# Gigaxonin (Gan) in Mus musculus

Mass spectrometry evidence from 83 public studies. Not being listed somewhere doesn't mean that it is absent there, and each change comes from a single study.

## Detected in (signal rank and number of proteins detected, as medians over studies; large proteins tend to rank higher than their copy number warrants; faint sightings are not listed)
• paw skin	#1000 of 6900 (2 studies, 580 to 1500)
• subcutaneous adipose tissue	#2800 of 6200 (2 studies, 2400 to 3100)
• colon epithelial cells	#3100 of 7700 (1 study)
• hippocampal neurons	#3100 of 7300 (2 studies, 2600 to 3600)
• skin	#2700 of 5100 (2 studies, 1200 to 4200)
• sciatic nerve	#3200 of 7000 (3 studies, 3100 to 4400)
• primary neurons	#3800 of 9200 (1 study)
• γδT17 cells	#3200 of 6100 (1 study)
• neural stem cells	#3300 of 6200 (2 studies, 1800 to 4800)
• dorsal root ganglion	#3700 of 7900 (3 studies, 2600 to 4100)
• nucleus pulposus	#2800 of 4300 (1 study)
• visceral adipose tissue	#4100 of 8700 (1 study)
• hippocampus	#3600 of 6900 (6 studies, 3500 to 4300)
• kidney tubules	#3500 of 6600 (1 study)
• embryonic fibroblasts	#3900 of 7700 (7 studies, 1300 to 5700)
• NIH-3T3 cells	#3300 of 5700 (1 study)
• C2C12 cells	#3900 of 7200 (1 study)
• bone marrow-derived macrophages	#4200 of 8000 (2 studies, 3700 to 4600)
• embryonic stem cells	#4100 of 7700 (2 studies, 3700 to 4600)
• cortical neurons	#3700 of 6000 (3 studies, 3500 to 3800)
• cerebral cortex	#4000 of 7100 (4 studies, 1900 to 4900)
• jejunum	#4200 of 7600 (2 studies, 3200 to 5100)
• spinal cord macrophages	#4400 of 8400 (1 study)
• IMG microglial cells	#4300 of 7700 (2 studies, 3500 to 5200)
• cerebellum	#3700 of 5500 (1 study)
• embryo head	#4300 of 7400 (1 study)
• podocytes	#4300 of 7400 (1 study)
• brain	#4400 of 7600 (7 studies, 3900 to 5200)
• muscle stem cells	#4300 of 6900 (1 study)
• peritoneal macrophages	#4300 of 6800 (1 study)
• mammary xenograft tumor (Homo sapiens with Mus musculus)	#4700 of 8100 (1 study)
• cortical astrocytes	#4200 of 6500 (1 study)
• lung fibroblasts	#4500 of 7100 (1 study)
• NSC-34 cells	#4300 of 6300 (1 study)
• lung	#5200 of 9100 (3 studies, 4300 to 6300)
• Th2 cells	#4700 of 7100 (1 study)
• brown adipose tissue	#5000 of 7900 (1 study)
• striatum	#5100 of 8300 (2 studies)
• pancreatic cancer cells	#4800 of 7100 (1 study)
• somites	#4900 of 7500 (1 study)
• anterior presomitic mesoderm	#5200 of 7500 (1 study)
• CD8+ T cells	#5300 of 7900 (1 study)
• microglia	#5600 of 8500 (2 studies, 4500 to 6700)
• glomeruli	#6200 of 9700 (1 study)
• thalamus	#6100 of 8800 (1 study)

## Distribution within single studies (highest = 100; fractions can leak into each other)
• paw skin 100, dorsal root ganglion 16, sciatic nerve 13, dorsal spinal cord 9
• fractions of neural stem cells: cytosol 100, whole 50, nucleus 14

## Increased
• anti-CD40 + IL-4 (40 h) vs naive — B cells purified from lymph nodes of adult C57BL/6 mice — quantified only in CD40 + IL-4 (n=3)
• anti-IgM + anti-CD40 (40 h) vs naive — B cells purified from lymph nodes of adult C57BL/6 mice — quantified only in IgM + CD40 (n=3)
• anti-IgM + anti-CD40 + IL-4 (40 h) vs naive — B cells purified from lymph nodes of adult C57BL/6 mice — quantified only in IgM + CD40 + IL-4 (n=3)
• anti-IgM + IL-4 (40 h) vs naive — B cells purified from lymph nodes of adult C57BL/6 mice — quantified only in IgM + IL-4 (n=3)
• CD3/CD28 activation for 24 h vs non-stimulated, empty vector — primary CD4+ T cells from mice transduced with an empty vector — 1.6x (n=4)
• CD3/CD28 activation for 48 h vs non-stimulated, empty vector — primary CD4+ T cells from mice transduced with an empty vector — 1.5x (n=4)
• CD3/CD28 stimulation for 48 h vs not stimulated, Foxk1 knockout — CD8+ T cells from wild-type mice — 2.8x (n=4)
• day 3 vs day 0 of reprogramming, wild-type — mouse embryonic fibroblasts and early iPSC colonies during reprogramming with Yamanaka factors — 1.7x (n=3)
• day 3 vs day 0 of reprogramming, CYLD-deficient — mouse embryonic fibroblasts and early iPSC colonies during reprogramming with Yamanaka factors — 2.8x (n=3)
• liver-specific Uox knockout vs control — kidney of mice with hepatocyte-specific Uox deletion and control mice — quantified only in Uox cko (n=6)
• tirapazamine-resistant subline (kept in 5 µM tirapazamine) vs parental line — mouse MH22a hepatoma cells — 1.4x (n=3)
• cerulein-induced acute pancreatitis vs sham — pancreas of mice — 1.7x (n=6)
• spared nerve injury vs sham surgery, 7 days after — sciatic nerve of 4-week-old male mice — 1.5x (n=6)

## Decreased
• 4 weeks vs 1 week of age — brain of C57BL/6J mice — 1.9x (n=9)
• T-cadherin siRNA vs control siRNA — C2C12 mouse myotubes — 1.5x (n=4)
• sorafenib vs DMSO — C2C12 mouse myotubes — 2.4x (n=3)
• wild-type C. rodentium-attached cells (6 dpi) vs uninfected — EpCAM+ colonic epithelial cells sorted from distal colon of C57BL/6 mice — 1.9x (n=3)
• CRM12 C. rodentium-attached cells (6 dpi) vs uninfected — EpCAM+ colonic epithelial cells sorted from distal colon of C57BL/6 mice — 2.2x (n=3)
• CYLD-deficient vs wild-type, day 4 of reprogramming — mouse embryonic fibroblasts and early iPSC colonies during reprogramming with Yamanaka factors — 1.5x (n=3)
• Foxn1 overexpression vs GFP control, both in normoxia — cultured mouse keratinocytes co-cultured with dermal fibroblasts — 1.6x
• Foxn1 overexpression vs GFP control, both in hypoxia — cultured mouse keratinocytes co-cultured with dermal fibroblasts — 1.8x
• imiquimod with vehicle gel vs vehicle gel only — back skin of adult mice — 1.7x (n=6)

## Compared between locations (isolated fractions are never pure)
• dorsal spinal cord vs dorsal root ganglia — Mus musculus — 1.7x lower (n=6)
• nucleus vs cytosol — mouse neural stem cells — 7.3x lower (n=4)